# Rattus norvegicus Hpcal4 (Hippocalcin-like protein 4)

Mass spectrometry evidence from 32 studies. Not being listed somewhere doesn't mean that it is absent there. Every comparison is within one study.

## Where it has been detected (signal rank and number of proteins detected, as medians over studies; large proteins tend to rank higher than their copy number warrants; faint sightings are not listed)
- cerebral cortex: no. 400 of 3900 (1 study)
- medial amygdala: no. 750 of 4500 (1 study)
- neocortex: no. 640 of 3300 (1 study)
- nucleus accumbens: no. 910 of 5900 (2 studies, 340 to 1500)
- medial prefrontal cortex: no. 900 of 4500 (1 study)
- hippocampus: no. 910 of 4000 (9 studies, middle half 870 to 1100)
- frontal cortex: no. 1400 of 5800 (2 studies, 620 to 2200)
- brain: no. 1100 of 3100 (8 studies, middle half 780 to 1200)
- lateral septum: no. 1300 of 3800 (1 study)
- visual cortex: no. 1200 of 1900 (1 study)
- cortical neurons: no. 2100 of 4700 (1 study)
- spinal cord: no. 2600 of 5100 (2 studies, 1600 to 3700)
- neurointermediate lobe of pituitary: no. 3700 of 7400 (2 studies, 3300 to 4000)

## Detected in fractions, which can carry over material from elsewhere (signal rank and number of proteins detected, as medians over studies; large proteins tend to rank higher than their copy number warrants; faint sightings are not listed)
- hippocampus, synaptoneurosomes: no. 580 of 3800 (1 study)
- prefrontal cortex, cytosol: no. 330 of 1200 (1 study)
- prefrontal cortex, synaptosomes: no. 480 of 1800 (1 study)

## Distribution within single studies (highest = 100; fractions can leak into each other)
- brain 100

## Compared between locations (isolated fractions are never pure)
- brain vs liver, in Rattus norvegicus: quantified only in brain (n=3)
- liver vs brain, in Rattus norvegicus: quantified only in brain (n=8, technical repeats)